# Oryza sativa Os04g0504800 (Polyadenylate-binding protein)

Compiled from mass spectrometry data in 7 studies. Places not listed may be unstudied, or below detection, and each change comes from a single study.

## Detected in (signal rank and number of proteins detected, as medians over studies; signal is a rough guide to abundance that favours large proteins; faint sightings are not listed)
cultured cells | #480 of 1900 (1 study)
shoot (Oryza sativa with Rhizoctonia solani) | #1500 of 4300 (1 study)
shoot | #1500 of 4300 (1 study)
seed | #1900 of 6000 (1 study)
seedling | #1600 of 4200 (1 study)
leaf | #2500 of 7700 (4 studies, 760 to 4100)

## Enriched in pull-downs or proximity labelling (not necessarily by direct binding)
pull-downs from native extracts of 2-week-old rice seedlings; pull-down from GPX1-overexpressing line vs wild type: 3.7x (n=3)